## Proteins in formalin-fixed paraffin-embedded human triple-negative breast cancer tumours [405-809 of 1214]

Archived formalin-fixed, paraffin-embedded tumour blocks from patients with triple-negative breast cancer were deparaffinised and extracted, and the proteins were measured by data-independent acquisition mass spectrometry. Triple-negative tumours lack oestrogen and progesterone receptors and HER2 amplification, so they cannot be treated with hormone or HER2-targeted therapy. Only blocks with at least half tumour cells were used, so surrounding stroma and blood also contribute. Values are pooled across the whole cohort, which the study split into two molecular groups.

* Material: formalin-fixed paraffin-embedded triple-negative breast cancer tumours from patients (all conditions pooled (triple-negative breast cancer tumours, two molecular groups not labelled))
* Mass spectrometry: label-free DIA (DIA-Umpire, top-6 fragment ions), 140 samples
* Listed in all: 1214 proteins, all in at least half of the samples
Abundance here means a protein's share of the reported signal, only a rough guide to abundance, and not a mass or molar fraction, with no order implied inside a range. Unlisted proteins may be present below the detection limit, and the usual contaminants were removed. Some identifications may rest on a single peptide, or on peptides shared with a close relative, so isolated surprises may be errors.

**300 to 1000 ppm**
* A1BG
* ABHD14B
* ACP1
* ACTN3
* ACTR3
* AHCY
* AK2
* AMBP
* ANXA3
* APEX1
* APMAP
* ARPC5L
* ATP5ME
* ATP6V1A
* BANF1
* BTF3L4
* CANX
* CASS4
* CBX3
* CCT5
* CCT6A
* CCT7
* CCT8
* CDV3
* COTL1
* CPNE1
* CRABP2
* CYB5A
* DHX15
* ELAVL1
* EZR
* FARSB
* GDI1
* GLO1
* GLUD2
* GPNMB
* GPX1
* GSS
* HLA-F
* HNRNPH3
* HNRNPR
* HSPB6
* IGKV3-20
* JCHAIN
* KNG1
* KRT20
* LASP1
* LRRC47
* NPM1
* NSFL1C
* P0CG05
* PCBP1
* PCNA
* PDAP1
* PDLIM1
* PLEC
* PNP
* PPIAL4E
* PRKAR1A
* PSMA2
* PSMA4
* PSMA6
* PSMB3
* PTBP1
* PTPRF
* RAB10
* RAB14
* RAB1A
* RAB6B
* RALY
* RBM8A
* RCC2
* RPL19
* RPL39
* RPS17
* RPS24
* RPS5
* S100A11
* SAMHD1
* SH3BGRL
* SNRPB
* SNRPGP15
* SRM
* SSR1
* SSR4
* ST13
* STAT1
* TFG
* THY1
* TMED10
* TNC
* TPD52L2
* TPT1
* TRIM4
* TXNDC17
* UQCRFS1
* VCL
* WARS1
* WDR1
* XRCC6

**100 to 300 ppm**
* ABHD11
* ACADM
* ACO1
* ACO2
* AFG2B
* AHSG
* AKR1A1
* AKR1B1
* AKR7A2
* ALDH2
* ALOX5AP
* ANXA11
* ANXA7
* APEH
* APOA2
* ARHGAP1
* ARHGDIB
* ARL6IP5
* ARPC1B
* ARPC2
* ASS1
* ATIC
* ATP5F1C
* ATP6V1B2
* ATP6V1E1
* AZGP1
* AZU1
* BCAS2
* BLVRA
* BLVRB
* BRK1
* BSG
* C9
* CA1
* CALD1
* CALR
* CAP1
* CAPN2
* CAPNS1
* CAPZA2
* CAT
* CAVIN3
* CBR1
* CCAR2
* CCDC124
* CCDC150
* CCT2
* CCT4
* CD14
* CDK2
* CDKN2A
* CHCHD3
* CHTOP
* CIRBP
* CLIC4
* CLTA
* CMAS
* CNDP2
* CNPY2
* COL18A1
* COL5A2
* COLGALT1
* COPA
* COPE
* COX4I1
* COX7A2
* CP
* CPQ
* CPSF6
* CPVL
* CRIP1
* CTBP1
* CTSZ
* CYB5B
* CYB5R3
* CYC1
* DBI
* DBNL
* DCPS
* DCXR
* DDAH2
* DDB1
* DDRGK1
* DDT
* DDX39B
* DDX3X
* DECR1
* DENND4A
* DIABLO
* DLD
* DNASE2
* DNPH1
* DPP7
* DPY30
* DYNLRB2
* EDF1
* EIF2S1
* EIF2S3
* EIF3B
* EIF3C
* EIF3F
* EIF3I
* EIF3K
* EIF4A2
* EIF4A3
* EIF4H
* EIF6
* ELANE
* ELOB
* EMD
* EMILIN1
* EPHX2
* ERP29
* ERP44
* ETF1
* FABP7
* FBLN2
* FDPS
* FGG
* FKBP2
* FKBP4
* FLNB
* FLNC
* FMOD
* G3BP1
* GATD3
* GC
* GCA
* GFUS
* GGH
* GLRX
* GMDS
* GNAI2
* GOT1
* GOT2
* GPX3
* GRB2
* GRHPR
* GSTK1
* GSTP1
* GUSB
* HEXB
* HK1
* HLA-DRA
* HMGN2
* HMGN4
* HNRNPA0
* HNRNPDL
* HNRNPF
* HNRNPL
* HPRT1
* HRG
* HSD17B4
* HSP90AB4P
* HYOU1
* IDH1
* IFI30
* IGHM
* IL4I1
* ITIH4
* ITPR3
* JPT1
* JPT2
* KGD4
* KPNB1
* LAMP2
* LMAN1
* LMNB1
* LRG1
* LRRC59
* LSM6
* MACROH2A2
* MAGOH
* MAP4
* MARCKSL1
* MAT2A
* MAT2B
* MATR3
* MDH1
* ME2
* MGP
* MLEC
* MPST
* MTCH2
* MVP
* MYDGF
* MZB1
* NAGK
* NANS
* NAP1L4
* NARS1
* NASP
* NDUFA2
* NDUFA6
* NDUFB10
* NDUFB2
* NDUFB4
* NEDD8
* NIPSNAP1
* NIPSNAP2
* NNMT
* NPEPPS
* NUDT5
* NUTF2
* OLA1
* ORM2
* OTC
* OTUB1
* PABPC1
* PAFAH1B2
* PCBP2
* PCMT1
* PCYOX1
* PEBP1
* PEPD
* PFDN2
* PFDN6
* PFN2
* PGM1
* PGM2
* PGM3
* PHPT1
* PIN1
* PLD3
* PLIN3
* PML
* PPP1R14B
* PPT1
* PRDX3
* PRDX4
* PRKAR2A
* PSMA7
* PSMA8
* PSMB10
* PSMB2
* PSMC4
* PSMD11
* PSMD2
* PSME1
* PSME3
* PTMA
* PTMS
* RAB18
* RAD23B
* RBM14
* RCN1
* RHOC
* RO60
* RPL38
* RPLP1
* RPLP2
* RPS15
* RUVBL2
* SBDS
* SCARB2
* SEC22B
* SELENBP1
* SEPTIN2
* SEPTIN9
* SERBP1
* SERPINF1
* SERPING1
* SFN
* SLC25A3
* SLC3A2
* SLIRP
* SNRPA
* SNRPD2
* SNRPE
* SNRPF
* SNX3
* SOD2
* SPARC
* SPCS3
* SRP14
* SRSF6
* SRSF9
* STIP1
* SUB1
* SUMO1
* SUMO3
* SYNCRIP
* TACSTD2
* TAPBP
* TIMM9
* TLN1
* TMED7
* TMED9
* TMEM109
* TMEM123
* TMEM43
* TMPO
* TRAPPC3
* TWF1
* UBA2
* UBE2I
* UQCRC1
* UQCRC2
* UQCRQ
* USP5
* VASP
* VCAN
* VPS35
* YWHAH
* ZNF207